Title: Bos taurus MADD, MAP kinase activating death domain

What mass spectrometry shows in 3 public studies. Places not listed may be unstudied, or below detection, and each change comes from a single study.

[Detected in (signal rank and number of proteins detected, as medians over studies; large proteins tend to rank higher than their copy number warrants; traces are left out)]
  arcuate nucleus; #1000 of 4300 (1 study)
  anterior pituitary; #1200 of 3800 (1 study)

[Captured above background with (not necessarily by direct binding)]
  anti-alpha4s pull-down vs OX8 control antibody pull-down, in immunoprecipitates from bovine testis: 5.6x (n=4)